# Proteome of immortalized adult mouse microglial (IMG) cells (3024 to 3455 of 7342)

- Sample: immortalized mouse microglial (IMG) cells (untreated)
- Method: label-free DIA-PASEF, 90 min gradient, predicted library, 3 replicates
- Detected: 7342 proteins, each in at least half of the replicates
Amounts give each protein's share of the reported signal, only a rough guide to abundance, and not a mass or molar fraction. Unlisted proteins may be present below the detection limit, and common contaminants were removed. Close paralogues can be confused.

3024. Gatad2b, Transcriptional repressor p66-beta; 51 ppm
3025. Ppp1r18, Phostensin; 51 ppm
3026. Nedd4l, E3 ubiquitin-protein ligase NEDD4-like; 51 ppm
3027. Pelo, Protein pelota homolog; 51 ppm
3028. Naa35, N-alpha-acetyltransferase 35, NatC auxiliary subunit; 51 ppm
3029. Mlf2, Myeloid leukemia factor 2; 51 ppm
3030. Ppp2r5d, Serine/threonine-protein phosphatase 2A 56 kDa regulatory subunit; 51 ppm
3031. Dpcd, Protein DPCD; 50 ppm
3032. Ncbp2, Nuclear cap-binding protein subunit 2; 50 ppm
3033. Ankzf1, tRNA endonuclease ANKZF1; 50 ppm
3034. Slco4a1, Solute carrier organic anion transporter family member 4A1; 50 ppm
3035. Mdc1, Mediator of DNA damage checkpoint protein 1; 50 ppm
3036. Dync1li2, Cytoplasmic dynein 1 light intermediate chain 2; 50 ppm
3037. Smap1, Stromal membrane-associated protein 1; 50 ppm
3038. Pofut1, GDP-fucose protein O-fucosyltransferase 1; 50 ppm
3039. Vps13a, Intermembrane lipid transfer protein VPS13A; 50 ppm
3040. Hook2, Protein Hook homolog 2; 50 ppm
3041. Rptor, Regulatory-associated protein of mTOR; 50 ppm
3042. Rilpl2, RILP-like protein 2; 50 ppm
3043. Plekha2, Pleckstrin homology domain-containing family A member 2; 50 ppm
3044. Coq5, 2-methoxy-6-polyprenyl-1,4-benzoquinol methylase, mitochondrial; 50 ppm
3045. Lrch4, Leucine-rich repeat and calponin homology domain-containing protein 4; 50 ppm
3046. Eed, Polycomb protein EED; 50 ppm
3047. Acod1, Cis-aconitate decarboxylase; 50 ppm
3048. Tbpl1, TATA box-binding protein-like 1; 50 ppm
3049. L2hgdh, L-2-hydroxyglutarate dehydrogenase, mitochondrial; 50 ppm
3050. Mrpl28, Large ribosomal subunit protein bL28m; 50 ppm
3051. Nt5dc3, 5'-nucleotidase domain-containing protein 3; 50 ppm
3052. Fyn, Tyrosine-protein kinase Fyn; 50 ppm
3053. Spi1, Transcription factor PU.1; 50 ppm
3054. Ctr9, RNA polymerase-associated protein CTR9 homolog; 50 ppm
3055. Eri1, 3'-5' exoribonuclease 1; 50 ppm
3056. Clptm1l, Lipid scramblase CLPTM1L; 50 ppm
3057. Erbin, Erbin; 50 ppm
3058. Galnt1, Polypeptide N-acetylgalactosaminyltransferase 1; 50 ppm
3059. Znf148, Zinc finger protein 148; 50 ppm
3060. Mcat, Malonyl-CoA-acyl carrier protein transacylase, mitochondrial; 50 ppm
3061. Inpp5f, Phosphatidylinositide phosphatase SAC2; 50 ppm
3062. Rtf2, Replication termination factor 2; 50 ppm
3063. Elp4, Elongator complex protein 4; 50 ppm
3064. Rbm22, Pre-mRNA-splicing factor RBM22; 50 ppm
3065. Cmtm3, CKLF-like MARVEL transmembrane domain-containing protein 3; 50 ppm
3066. Ppp4r1, Serine/threonine-protein phosphatase 4 regulatory subunit 1; 50 ppm
3067. Nat9, Alpha/beta-tubulin-N-acetyltransferase 9; 50 ppm
3068. Parvb, Beta-parvin; 50 ppm
3069. Nubp1, Cytosolic Fe-S cluster assembly factor NUBP1; 50 ppm
3070. Htt, Huntingtin; 49 ppm
3071. Dock11, Dedicator of cytokinesis protein 11; 49 ppm
3072. Kntc1, Kinetochore-associated protein 1; 49 ppm
3073. Poglut2, Protein O-glucosyltransferase 2; 49 ppm
3074. Cog7, Conserved oligomeric Golgi complex subunit 7; 49 ppm
3075. Zc3h13, Zinc finger CCCH domain-containing protein 13; 49 ppm
3076. Commd9, COMM domain-containing protein 9; 49 ppm
3077. Eif2b5, Translation initiation factor eIF2B subunit epsilon; 49 ppm
3078. Tyw1, S-adenosyl-L-methionine-dependent tRNA 4-demethylwyosine synthase TYW1; 49 ppm
3079. Ccdc25, Coiled-coil domain-containing protein 25; 49 ppm
3080. Acad10, Acyl-CoA dehydrogenase family member 10; 49 ppm
3081. Nom1, Nucleolar MIF4G domain-containing protein 1; 49 ppm
3082. Sp1, Transcription factor Sp1; 49 ppm
3083. Hint2, Adenosine 5'-monophosphoramidase HINT2; 49 ppm
3084. Nt5c, 5'(3')-deoxyribonucleotidase, cytosolic type; 49 ppm
3085. Tma16, Translation machinery-associated protein 16; 49 ppm
3086. Ctu2, Cytoplasmic tRNA 2-thiolation protein 2; 49 ppm
3087. Tmc5, Transmembrane channel-like protein 5; 49 ppm
3088. Fgd3, FYVE, RhoGEF and PH domain-containing protein 3; 49 ppm
3089. Foxk1, Forkhead box protein K1; 49 ppm
3090. Pdia5, Protein disulfide-isomerase A5; 49 ppm
3091. Vrk3, Serine/threonine-protein kinase VRK3; 49 ppm
3092. Mia3, Transport and Golgi organization protein 1 homolog; 49 ppm
3093. Tfpt, TCF3 fusion partner homolog; 49 ppm
3094. Snap23, Synaptosomal-associated protein 23; 49 ppm
3095. Zc3hc1, Zinc finger C3HC-type protein 1; 49 ppm
3096. Bag1, BAG family molecular chaperone regulator 1; 49 ppm
3097. Srp9, Signal recognition particle 9 kDa protein; 49 ppm
3098. Tbl2, Transducin beta-like protein 2; 49 ppm
3099. Rnaseh2a, Ribonuclease H2 subunit A; 49 ppm
3100. Bod1l, Biorientation of chromosomes in cell division protein 1-like 1; 49 ppm
3101. Nol12, Nucleolar protein 12; 49 ppm
3102. Eps15, Epidermal growth factor receptor substrate 15; 49 ppm
3103. Tor1b, Torsin-1B; 49 ppm
3104. Eya3, Protein phosphatase EYA3; 48 ppm
3105. Rassf4, Ras association domain-containing protein 4; 48 ppm
3106. Fxyd5, FXYD domain-containing ion transport regulator 5; 48 ppm
3107. Rab9a, Ras-related protein Rab-9A; 48 ppm
3108. Clec4e, C-type lectin domain family 4 member E; 48 ppm
3109. Tmbim6, Bax inhibitor 1; 48 ppm
3110. Notch2, Neurogenic locus notch homolog protein 2; 48 ppm
3111. Pfkm, ATP-dependent 6-phosphofructokinase, muscle type; 48 ppm
3112. Psmg3, Proteasome assembly chaperone 3; 48 ppm
3113. Polr1g, DNA-directed RNA polymerase I subunit RPA34; 48 ppm
3114. Atp2c1, Calcium-transporting ATPase type 2C member 1; 48 ppm
3115. Cd86, T-lymphocyte activation antigen CD86; 48 ppm
3116. Pcyox1l, Prenylcysteine oxidase 1-like; 48 ppm
3117. Ints7, Integrator complex subunit 7; 48 ppm
3118. Tmem38b, Trimeric intracellular cation channel type B; 48 ppm
3119. Rcn2, Reticulocalbin-2; 48 ppm
3120. Lamtor2, Ragulator complex protein LAMTOR2; 48 ppm
3121. Cox6a1, Cytochrome c oxidase subunit 6A1, mitochondrial; 48 ppm
3122. Dcaf6, DDB1- and CUL4-associated factor 6; 48 ppm
3123. Ubac2, Ubiquitin-associated domain-containing protein 2; 48 ppm
3124. Ube2h, Ubiquitin-conjugating enzyme E2 H; 48 ppm
3125. Dip2b, Disco-interacting protein 2 homolog B; 48 ppm
3126. Stx12, Syntaxin-12; 48 ppm
3127. Spats2, Spermatogenesis-associated serine-rich protein 2; 48 ppm
3128. Nfia, Nuclear factor 1 A-type; 48 ppm
3129. Armc10, Armadillo repeat-containing protein 10; 48 ppm
3130. Abcd1, ATP-binding cassette sub-family D member 1; 48 ppm
3131. Nosip, Nitric oxide synthase-interacting protein; 48 ppm
3132. Ppme1, Protein phosphatase methylesterase 1; 48 ppm
3133. Dnajb6, DnaJ homolog subfamily B member 6; 48 ppm
3134. Snx17, Sorting nexin-17; 48 ppm
3135. D2hgdh, D-2-hydroxyglutarate dehydrogenase, mitochondrial; 48 ppm
3136. Saraf, Store-operated calcium entry-associated regulatory factor; 48 ppm
3137. Gcdh, Glutaryl-CoA dehydrogenase, mitochondrial; 47 ppm
3138. Sh3gl1, Endophilin-A2; 47 ppm
3139. Lhfpl2, LHFPL tetraspan subfamily member 2 protein; 47 ppm
3140. Zw10, Centromere/kinetochore protein zw10 homolog; 47 ppm
3141. Gbf1, Golgi-specific brefeldin A-resistance guanine nucleotide exchange factor 1; 47 ppm
3142. Qrsl1, Glutamyl-tRNA(Gln) amidotransferase subunit A, mitochondrial; 47 ppm
3143. Washc5, WASH complex subunit 5; 47 ppm
3144. Dnajb12, DnaJ homolog subfamily B member 12; 47 ppm
3145. Rmdn3, Regulator of microtubule dynamics protein 3; 47 ppm
3146. Igf2bp2, Insulin-like growth factor 2 mRNA-binding protein 2; 47 ppm
3147. Zc3h7a, Zinc finger CCCH type-containing 7 A; 47 ppm
3148. Maip1, m-AAA protease-interacting protein 1, mitochondrial; 47 ppm
3149. Rbm33, RNA-binding protein 33; 47 ppm
3150. Srek1, Splicing regulatory glutamine/lysine-rich protein 1; 47 ppm
3151. Ubxn1, UBX domain-containing protein 1; 47 ppm
3152. Usp19, Ubiquitin carboxyl-terminal hydrolase 19; 47 ppm
3153. Eif1ad, Probable RNA-binding protein EIF1AD; 47 ppm
3154. Coq6, Ubiquinone biosynthesis monooxygenase COQ6, mitochondrial; 47 ppm
3155. Wdr33, pre-mRNA 3' end processing protein WDR33; 47 ppm
3156. Golga5, Golgin subfamily A member 5; 47 ppm
3157. Cenpc, Centromere protein C; 47 ppm
3158. Cdc27, Cell division cycle protein 27 homolog; 47 ppm
3159. Usp8, Ubiquitin carboxyl-terminal hydrolase 8; 47 ppm
3160. Sema4c, Semaphorin-4C; 47 ppm
3161. Atp4a, Potassium-transporting ATPase alpha chain 1; 47 ppm
3162. Ppp1r2, Protein phosphatase inhibitor 2; 47 ppm
3163. Cdk5, Cyclin-dependent kinase 5; 47 ppm
3164. Nrm, Nurim; 47 ppm
3165. Myo18a, Unconventional myosin-XVIIIa; 47 ppm
3166. Rbm27, RNA-binding protein 27; 47 ppm
3167. Snx4, Sorting nexin-4; 47 ppm
3168. Plscr3, Phospholipid scramblase 3; 47 ppm
3169. Ndufb4, NADH dehydrogenase [ubiquinone] 1 beta subcomplex subunit 4; 47 ppm
3170. Mrps18b, Small ribosomal subunit protein mS40; 47 ppm
3171. Pdk3, [Pyruvate dehydrogenase (acetyl-transferring)] kinase isozyme 3, mitochondrial; 47 ppm
3172. Glce, D-glucuronyl C5-epimerase; 47 ppm
3173. Abcb6, ATP-binding cassette sub-family B member 6; 47 ppm
3174. Gsk3b, Glycogen synthase kinase-3 beta; 47 ppm
3175. Plxna1, Plexin-A1; 47 ppm
3176. Cd47, Leukocyte surface antigen CD47; 46 ppm
3177. Abhd16a, Phosphatidylserine lipase ABHD16A; 46 ppm
3178. Ythdf3, YTH domain-containing family protein 3; 46 ppm
3179. Chmp3, Charged multivesicular body protein 3; 46 ppm
3180. Trip12, E3 ubiquitin-protein ligase TRIP12; 46 ppm
3181. Rcc1l, RCC1-like G exchanging factor-like protein; 46 ppm
3182. Ggcx, Vitamin K-dependent gamma-carboxylase; 46 ppm
3183. Cbr1, Carbonyl reductase [NADPH] 1; 46 ppm
3184. Gtf2e2, General transcription factor IIE subunit 2; 46 ppm
3185. Acad11, Acyl-CoA dehydrogenase family member 11; 46 ppm
3186. Isg20l2, Interferon-stimulated 20 kDa exonuclease-like 2; 46 ppm
3187. Polr1e, DNA-directed RNA polymerase I subunit RPA49; 46 ppm
3188. Sirt1, NAD-dependent protein deacetylase sirtuin-1; 46 ppm
3189. Tmem120a, Transmembrane protein 120A; 46 ppm
3190. Adnp, Activity-dependent neuroprotector homeobox protein; 46 ppm
3191. Gpt2, Alanine aminotransferase 2; 46 ppm
3192. Ndufb8, NADH dehydrogenase [ubiquinone] 1 beta subcomplex subunit 8, mitochondrial; 46 ppm
3193. Cep170, Centrosomal protein of 170 kDa; 46 ppm
3194. Rnf20, E3 ubiquitin-protein ligase BRE1A; 46 ppm
3195. Aup1, Lipid droplet-regulating VLDL assembly factor AUP1; 46 ppm
3196. Tomm22, Mitochondrial import receptor subunit TOM22 homolog; 46 ppm
3197. Ivns1abp, Influenza virus NS1A-binding protein homolog; 46 ppm
3198. Klhl9, Kelch-like protein 9; 46 ppm
3199. Cdc23, Cell division cycle protein 23 homolog; 46 ppm
3200. Snx6, Sorting nexin-6; 46 ppm
3201. Ylpm1, YLP motif-containing protein 1; 46 ppm
3202. Ppp2r5c, Serine/threonine-protein phosphatase 2A 56 kDa regulatory subunit gamma isoform; 46 ppm
3203. Prim2, DNA primase large subunit; 46 ppm
3204. Nipbl, Nipped-B-like protein; 46 ppm
3205. Nvl, Nuclear valosin-containing protein-like; 46 ppm
3206. Synj1, Synaptojanin-1; 46 ppm
3207. Lclat1, Lysocardiolipin acyltransferase 1; 46 ppm
3208. Ggh, Gamma-glutamyl hydrolase; 46 ppm
3209. Sema4d, Semaphorin-4D; 46 ppm
3210. Wdr81, WD repeat-containing protein 81; 46 ppm
3211. Cog3, Conserved oligomeric Golgi complex subunit 3; 46 ppm
3212. Nkiras2, NF-kappa-B inhibitor-interacting Ras-like protein 2; 46 ppm
3213. Limd2, LIM domain-containing protein 2; 46 ppm
3214. Nucb2, Nucleobindin-2; 46 ppm
3215. S100a10, Protein S100-A10; 45 ppm
3216. Pctp, Phosphatidylcholine transfer protein; 45 ppm
3217. Mllt10, Protein AF-10; 45 ppm
3218. Mrps17, Small ribosomal subunit protein uS17m; 45 ppm
3219. Irf3, Interferon regulatory factor 3; 45 ppm
3220. Lrrc58, Leucine-rich repeat-containing protein 58; 45 ppm
3221. Tlr13, Toll-like receptor 13; 45 ppm
3222. Lsm8, U6 snRNA-associated Sm-like protein LSm8; 45 ppm
3223. Mlh1, DNA mismatch repair protein Mlh1; 45 ppm
3224. Tbrg4, FAST kinase domain-containing protein 4; 45 ppm
3225. Myo9b, Unconventional myosin-IXb; 45 ppm
3226. Urb2, URB2 ribosome biogenesis 2 homolog (S. cerevisiae); 45 ppm
3227. Wls, Protein wntless homolog; 45 ppm
3228. Serpinb8, Serpin B8; 45 ppm
3229. Wdfy2, WD repeat and FYVE domain-containing protein 2; 45 ppm
3230. Ubr5, E3 ubiquitin-protein ligase UBR5; 45 ppm
3231. Gipc1, PDZ domain-containing protein GIPC1; 45 ppm
3232. Rbbp6, E3 ubiquitin-protein ligase RBBP6; 45 ppm
3233. Exoc1, Exocyst complex component 1; 45 ppm
3234. Eef1akmt1, EEF1A lysine methyltransferase 1; 45 ppm
3235. Tom1, Target of Myb1 membrane trafficking protein; 45 ppm
3236. Adss1, Adenylosuccinate synthetase isozyme 1; 45 ppm
3237. Mapk9, Mitogen-activated protein kinase 9; 45 ppm
3238. Atp6v1g1, V-type proton ATPase subunit G 1; 45 ppm
3239. Vma22, Vacuolar ATPase assembly protein VMA22; 45 ppm
3240. Ptpn2, Tyrosine-protein phosphatase non-receptor type 2; 45 ppm
3241. Rbm4b, RNA-binding protein 4B; 45 ppm
3242. Ppox, Protoporphyrinogen oxidase; 45 ppm
3243. Pgrmc1, Membrane-associated progesterone receptor component 1; 45 ppm
3244. Sin3a, Paired amphipathic helix protein Sin3a; 45 ppm
3245. Agpat4, 1-acyl-sn-glycerol-3-phosphate acyltransferase delta; 45 ppm
3246. Cox20, Cytochrome c oxidase assembly protein COX20, mitochondrial; 45 ppm
3247. Ppil4, Peptidyl-prolyl cis-trans isomerase-like 4; 45 ppm
3248. Flot2, Flotillin-2; 45 ppm
3249. Odr4, Protein odr-4 homolog; 45 ppm
3250. Rnf149, E3 ubiquitin-protein ligase RNF149; 45 ppm
3251. Nelfe, Negative elongation factor E; 45 ppm
3252. Exoc3, Exocyst complex component 3; 45 ppm
3253. Armc8, Armadillo repeat-containing protein 8; 45 ppm
3254. Rnf113a2, Ring finger protein 113A2; 45 ppm
3255. Top3b, DNA topoisomerase 3-beta-1; 45 ppm
3256. Nek7, Serine/threonine-protein kinase Nek7; 45 ppm
3257. Mfsd1, Lysosomal dipeptide transporter MFSD1; 45 ppm
3258. Nmd3, 60S ribosomal export protein NMD3; 45 ppm
3259. Ddx3y, ATP-dependent RNA helicase DDX3Y; 45 ppm
3260. Rab24, Ras-related protein Rab-24; 45 ppm
3261. Rab3d, Ras-related protein Rab-3D; 45 ppm
3262. Usf1, Upstream stimulatory factor 1; 45 ppm
3263. Dok2, Docking protein 2; 45 ppm
3264. Surf2, Surfeit locus protein 2; 45 ppm
3265. Mettl26, Methyltransferase-like 26; 45 ppm
3266. Gabarapl1, Gamma-aminobutyric acid receptor-associated protein-like 1; 45 ppm
3267. Macrod1, ADP-ribose glycohydrolase MACROD1; 45 ppm
3268. Clp1, Polyribonucleotide 5'-hydroxyl-kinase Clp1; 44 ppm
3269. Hmox1, Heme oxygenase 1; 44 ppm
3270. Mtor, Serine/threonine-protein kinase mTOR; 44 ppm
3271. Tox4, TOX high mobility group box family member 4; 44 ppm
3272. Eml3, Echinoderm microtubule-associated protein-like 3; 44 ppm
3273. Cisd3, CDGSH iron-sulfur domain-containing protein 3, mitochondrial; 44 ppm
3274. Pik3r5, Phosphoinositide 3-kinase regulatory subunit 5; 44 ppm
3275. Siae, Sialate O-acetylesterase; 44 ppm
3276. Stat5b, Signal transducer and activator of transcription 5B; 44 ppm
3277. Tsr2, Pre-rRNA-processing protein TSR2 homolog; 44 ppm
3278. Uprt, Uracil phosphoribosyltransferase homolog; 44 ppm
3279. Cox7a2, Cytochrome c oxidase subunit 7A2, mitochondrial; 44 ppm
3280. Gstp1, Glutathione S-transferase P 1; 44 ppm
3281. Chd8, Chromodomain-helicase-DNA-binding protein 8; 44 ppm
3282. Q3TQI7, Splicing factor C9orf78 homolog; 44 ppm
3283. Ubqln4, Ubiquilin-4; 44 ppm
3284. Stxbp1, Syntaxin-binding protein 1; 44 ppm
3285. Prkd3, Serine/threonine-protein kinase D3; 44 ppm
3286. Fastkd5, FAST kinase domain-containing protein 5, mitochondrial; 44 ppm
3287. Fam107b, Protein FAM107B; 44 ppm
3288. Cdk7, Cyclin-dependent kinase 7; 44 ppm
3289. Iscu, Iron-sulfur cluster assembly enzyme ISCU; 44 ppm
3290. Mrpl4, Large ribosomal subunit protein uL4m; 44 ppm
3291. Stambpl1, AMSH-like protease; 44 ppm
3292. Paxbp1, PAX3- and PAX7-binding protein 1; 44 ppm
3293. Tmed3, Transmembrane emp24 domain-containing protein 3; 44 ppm
3294. Sec62, Translocation protein SEC62; 44 ppm
3295. Ranbp9, Ran-binding protein 9; 44 ppm
3296. Flcn, Folliculin; 44 ppm
3297. Pfdn2, Prefoldin subunit 2; 44 ppm
3298. Ints11, Integrator complex subunit 11; 44 ppm
3299. Cep55, Centrosomal protein of 55 kDa; 44 ppm
3300. Slc38a7, Sodium-coupled neutral amino acid transporter 7; 44 ppm
3301. Dhx33, ATP-dependent RNA helicase DHX33; 44 ppm
3302. Surf1, Surfeit locus protein 1; 44 ppm
3303. Flvcr1, Choline/ethanolamine transporter FLVCR1; 44 ppm
3304. Tnfrsf26, Tumor necrosis factor receptor superfamily member 26; 44 ppm
3305. Bid, BH3-interacting domain death agonist; 44 ppm
3306. Plscr1, Phospholipid scramblase 1; 44 ppm
3307. Rock2, Rho-associated protein kinase 2; 44 ppm
3308. Gfer, FAD-linked sulfhydryl oxidase ALR; 44 ppm
3309. Mospd2, Motile sperm domain-containing protein 2; 44 ppm
3310. Nostrin, Nostrin; 44 ppm
3311. Tmem115, Transmembrane protein 115; 44 ppm
3312. Dst, Dystonin; 44 ppm
3313. Cfap20, Cilia- and flagella-associated protein 20; 44 ppm
3314. Fcgr3, Low affinity immunoglobulin gamma Fc region receptor III; 44 ppm
3315. Mrps7, Small ribosomal subunit protein uS7m; 44 ppm
3316. Gorasp1, Golgi reassembly-stacking protein 1; 44 ppm
3317. Keap1, Kelch-like ECH-associated protein 1; 44 ppm
3318. Gpatch8, G patch domain-containing protein 8; 44 ppm
3319. Rap1gds1, Rap1 GTPase-GDP dissociation stimulator 1; 44 ppm
3320. Rabac1, Prenylated Rab acceptor protein 1; 44 ppm
3321. Actr1b, Beta-centractin; 44 ppm
3322. Arb2a, Cotranscriptional regulator ARB2A; 44 ppm
3323. Nbn, Nibrin; 44 ppm
3324. Itfg1, T-cell immunomodulatory protein; 44 ppm
3325. Tubgcp6, Gamma-tubulin complex component 6; 43 ppm
3326. Nudt9, ADP-ribose pyrophosphatase, mitochondrial; 43 ppm
3327. Ppm1f, Protein phosphatase 1F; 43 ppm
3328. Dcxr, L-xylulose reductase; 43 ppm
3329. Ptcd2, Pentatricopeptide repeat-containing protein 2, mitochondrial; 43 ppm
3330. Irak4, Interleukin-1 receptor-associated kinase 4; 43 ppm
3331. Fam98b, Protein FAM98B; 43 ppm
3332. Specc1, Cytospin-B; 43 ppm
3333. Ubl5, Ubiquitin-like protein 5; 43 ppm
3334. Rock1, Rho-associated protein kinase 1; 43 ppm
3335. Sppl2a, Signal peptide peptidase-like 2A; 43 ppm
3336. Ptpn23, Tyrosine-protein phosphatase non-receptor type 23; 43 ppm
3337. Cdca7, Cell division cycle-associated protein 7; 43 ppm
3338. Nabp2, SOSS complex subunit B1; 43 ppm
3339. Prim1, DNA primase small subunit; 43 ppm
3340. Rnaseh2b, Ribonuclease H2 subunit B; 43 ppm
3341. Slx9, Ribosome biogenesis protein SLX9 homolog; 43 ppm
3342. Ric8a, Chaperone Ric-8A; 43 ppm
3343. Exog, Nuclease EXOG, mitochondrial; 43 ppm
3344. Cpd, Carboxypeptidase D; 43 ppm
3345. Foxred1, FAD-dependent oxidoreductase domain-containing protein 1; 43 ppm
3346. Irf5, Interferon regulatory factor 5; 43 ppm
3347. Fhod1, FH1/FH2 domain-containing protein 1; 43 ppm
3348. Hnrnph3, Heterogeneous nuclear ribonucleoprotein H3; 43 ppm
3349. Cog1, Conserved oligomeric Golgi complex subunit 1; 43 ppm
3350. Dnajc21, DnaJ homolog subfamily C member 21; 43 ppm
3351. Ccdc43, Coiled-coil domain-containing protein 43; 43 ppm
3352. Acacb, Acetyl-CoA carboxylase 2; 43 ppm
3353. Dnajc16, DnaJ homolog subfamily C member 16; 43 ppm
3354. Cebpb, CCAAT/enhancer-binding protein beta; 43 ppm
3355. Trmt10a, tRNA methyltransferase 10 homolog A; 43 ppm
3356. 5031439G07Rik, RIKEN cDNA 5031439G07 gene; 43 ppm
3357. Mrpl17, Large ribosomal subunit protein bL17m; 43 ppm
3358. Tgoln1, Trans-Golgi network integral membrane protein 1; 43 ppm
3359. Ahcyl2, Putative adenosylhomocysteinase 3; 43 ppm
3360. Znf787, Zinc finger protein 787; 43 ppm
3361. Tmem167a, Protein kish-A; 43 ppm
3362. Acot8, Acyl-coenzyme A thioesterase 8; 43 ppm
3363. Mbp, Myelin basic protein; 43 ppm
3364. Nisch, Nischarin; 43 ppm
3365. Morc2a, ATPase MORC2A; 43 ppm
3366. Znf598, E3 ubiquitin-protein ligase ZNF598; 43 ppm
3367. Tmem50a, Transmembrane protein 50A; 42 ppm
3368. Myd88, Myeloid differentiation primary response protein MyD88; 42 ppm
3369. Gtf2h2, General transcription factor IIH subunit 2; 42 ppm
3370. Cc2d1b, Coiled-coil and C2 domain-containing protein 1B; 42 ppm
3371. Ttn, Titin; 42 ppm
3372. Tent4b, Terminal nucleotidyltransferase 4B; 42 ppm
3373. Ubl4a, Ubiquitin-like protein 4A; 42 ppm
3374. Ndufa11, NADH dehydrogenase [ubiquinone] 1 alpha subcomplex subunit 11; 42 ppm
3375. Lpcat2, Lysophosphatidylcholine acyltransferase 2; 42 ppm
3376. Cggbp1, CGG triplet repeat-binding protein 1; 42 ppm
3377. Rida, 2-iminobutanoate/2-iminopropanoate deaminase; 42 ppm
3378. Man1b1, Endoplasmic reticulum mannosyl-oligosaccharide 1,2-alpha-mannosidase; 42 ppm
3379. P2rx4, P2X purinoceptor 4; 42 ppm
3380. Tmem245, Transmembrane protein 245; 42 ppm
3381. Lhpp, Phospholysine phosphohistidine inorganic pyrophosphate phosphatase; 42 ppm
3382. Acyp1, Acylphosphatase-1; 42 ppm
3383. Sumf2, Inactive C-alpha-formylglycine-generating enzyme 2; 42 ppm
3384. Nfyc, Nuclear transcription factor Y subunit gamma; 42 ppm
3385. Nol8, Nucleolar protein 8; 42 ppm
3386. Ehmt2, Histone-lysine N-methyltransferase EHMT2; 42 ppm
3387. Snf8, Vacuolar-sorting protein SNF8; 42 ppm
3388. Anapc7, Anaphase-promoting complex subunit 7; 42 ppm
3389. Bckdha, 2-oxoisovalerate dehydrogenase subunit alpha, mitochondrial; 42 ppm
3390. Nudt12, NAD-capped RNA hydrolase NUDT12; 42 ppm
3391. Dimt1, Dimethyladenosine transferase; 42 ppm
3392. Abcc4, ATP-binding cassette sub-family C member 4; 42 ppm
3393. Cwc27, Spliceosome-associated protein CWC27 homolog; 42 ppm
3394. Riox1, Ribosomal oxygenase 1; 42 ppm
3395. Abcg2, Broad substrate specificity ATP-binding cassette transporter ABCG2; 42 ppm
3396. Xxylt1, Xyloside xylosyltransferase 1; 42 ppm
3397. Bcl2l13, Bcl-2-like protein 13; 42 ppm
3398. Mrpl11, Large ribosomal subunit protein uL11m; 42 ppm
3399. Prelid3b, PRELI domain containing protein 3B; 42 ppm
3400. Wiz, Protein Wiz; 42 ppm
3401. Polb, DNA polymerase beta; 42 ppm
3402. Ncbp3, Nuclear cap-binding protein subunit 3; 42 ppm
3403. Slc38a10, Solute carrier family 38 member 10; 42 ppm
3404. Bcas2, Pre-mRNA-splicing factor SPF27; 42 ppm
3405. Cdk2, Cyclin-dependent kinase 2; 42 ppm
3406. Scaf8, SR-related and CTD-associated factor 8; 42 ppm
3407. Pcm1, Pericentriolar material 1 protein; 42 ppm
3408. Inpp5b, Type II inositol 1,4,5-trisphosphate 5-phosphatase; 42 ppm
3409. Mepce, 7SK snRNA methylphosphate capping enzyme; 42 ppm
3410. Ascc1, Activating signal cointegrator 1 complex subunit 1; 42 ppm
3411. Bst2, Bone marrow stromal antigen 2; 42 ppm
3412. Exoc2, Exocyst complex component 2; 42 ppm
3413. Tp53bp1, TP53-binding protein 1; 42 ppm
3414. Galc, Galactocerebrosidase; 42 ppm
3415. Usp47, Ubiquitin carboxyl-terminal hydrolase 47; 42 ppm
3416. Rbm38, RNA-binding protein 38; 42 ppm
3417. Mark2, Serine/threonine-protein kinase MARK2; 42 ppm
3418. Atg5, Autophagy protein 5; 42 ppm
3419. Mien1, Migration and invasion enhancer 1; 42 ppm
3420. Galnt2, Polypeptide N-acetylgalactosaminyltransferase 2; 42 ppm
3421. Peak1, Inactive tyrosine-protein kinase PEAK1; 42 ppm
3422. Stk3, Serine/threonine-protein kinase 3; 41 ppm
3423. Wwp2, NEDD4-like E3 ubiquitin-protein ligase WWP2; 41 ppm
3424. Ggct, Gamma-glutamylcyclotransferase; 41 ppm
3425. Ccdc186, Coiled-coil domain-containing protein 186; 41 ppm
3426. Ebag9, Receptor-binding cancer antigen expressed on SiSo cells; 41 ppm
3427. Pycard, Apoptosis-associated speck-like protein containing a CARD; 41 ppm
3428. Otulinl, Inactive ubiquitin thioesterase OTULINL; 41 ppm
3429. Kif15, Kinesin-like protein KIF15; 41 ppm
3430. Prkaa1, 5'-AMP-activated protein kinase catalytic subunit alpha-1; 41 ppm
3431. Mrpl48, Large ribosomal subunit protein mL48; 41 ppm
3432. Ctdp1, RNA polymerase II subunit A C-terminal domain phosphatase; 41 ppm
3433. Rab3gap1, Rab3 GTPase-activating protein catalytic subunit; 41 ppm
3434. Serpinb1a, Leukocyte elastase inhibitor A; 41 ppm
3435. Chmp2b, Charged multivesicular body protein 2b; 41 ppm
3436. Srbd1, S1 RNA-binding domain-containing protein 1; 41 ppm
3437. Bud23, 18S rRNA (guanine-N(7))-methyltransferase; 41 ppm
3438. Nrf1, Nuclear respiratory factor 1; 41 ppm
3439. Taf12, Transcription initiation factor TFIID subunit 12; 41 ppm
3440. Prrc2a, Protein PRRC2A; 41 ppm
3441. Rsrc2, Arginine/serine-rich coiled-coil protein 2; 41 ppm
3442. LRWD1, Leucine-rich repeat and WD repeat-containing protein 1; 41 ppm
3443. Rasa1, RAS p21 protein activator 1; 41 ppm
3444. Msrb2, Methionine-R-sulfoxide reductase B2, mitochondrial; 41 ppm
3445. Pmvk, Phosphomevalonate kinase; 41 ppm
3446. Mon2, Protein MON2 homolog; 41 ppm
3447. Nbas, Neuroblastoma-amplified sequence; 41 ppm
3448. Hectd3, E3 ubiquitin-protein ligase HECTD3; 41 ppm
3449. Taf5l, TAF5-like RNA polymerase II p300/CBP-associated factor-associated factor 65 kDa subunit 5L; 41 ppm
3450. Edf1, Endothelial differentiation-related factor 1; 41 ppm
3451. Kif14, Kinesin-like protein KIF14; 41 ppm
3452. Ifitm2, Interferon-induced transmembrane protein 2; 41 ppm
3453. Sec16a, Protein transport protein Sec16A; 41 ppm
3454. Isoc2a, Isochorismatase domain-containing protein 2A; 41 ppm
3455. Cutc, Copper homeostasis protein cutC homolog; 41 ppm